== Ppm1l, Protein phosphatase, Mg2+/Mn2+ dependent, 1L, Rattus norvegicus ==

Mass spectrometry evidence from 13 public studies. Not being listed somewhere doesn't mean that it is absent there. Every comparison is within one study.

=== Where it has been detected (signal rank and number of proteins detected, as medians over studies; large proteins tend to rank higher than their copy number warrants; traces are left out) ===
INS-1E cells; no. 2200 of 10000 (1 study)
neurointermediate lobe of pituitary; no. 2500 of 7400 (2 studies, 1700 to 3300)
submandibular gland; no. 2500 of 4700 (1 study)
bone marrow mesenchymal stromal cells; no. 3400 of 7300 (1 study)
left atrium; no. 3200 of 5600 (1 study)
atrial cardiomyocytes; no. 2900 of 4400 (1 study)
right atrium; no. 3400 of 5700 (1 study)
left ventricle; no. 3300 of 5400 (1 study)
heart; no. 4100 of 6700 (1 study)
right ventricle; no. 3700 of 5300 (1 study)
spinal cord; no. 4200 of 6700 (2 studies, 3700 to 4700)
frontal cortex; no. 4600 of 6700 (1 study)

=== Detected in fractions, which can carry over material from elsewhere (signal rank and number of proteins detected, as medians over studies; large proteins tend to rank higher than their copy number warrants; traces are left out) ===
INS-1E cells, membranes; no. 1300 of 9300 (1 study)
L6 myoblasts, membranes; no. 1100 of 6200 (1 study)
INS-1E cells, nucleus; no. 1800 of 9300 (1 study)

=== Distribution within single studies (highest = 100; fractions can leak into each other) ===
fractions of INS-1E cells: membranes 100, nucleus 81, whole 52, cytoplasm 4

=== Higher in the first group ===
angiotumoroid (tumor cells plus microvascular fragments) vs microvascular fragment spheroid, in angiotumoroids of primary rat breast tumor cells co-cultured with adipose-derived microvascular fragments in low-attachment culture vs spheroids of rat adipose-derived microvascular fragments grown in low-attachment culture: 1.9-fold (n=4)

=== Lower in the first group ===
7-day myotubes vs undifferentiated myoblasts, in membrane-enriched fraction of rat L6 myoblast cell line differentiated into myotubes: 1.6-fold (n=3)

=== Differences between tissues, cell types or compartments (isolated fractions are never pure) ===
cytoplasm vs total lysate, in Rattus norvegicus INS-1E cells: 20-fold lower (n=3)
membrane fraction vs total lysate, in Rattus norvegicus INS-1E cells: 1.6-fold higher (n=3)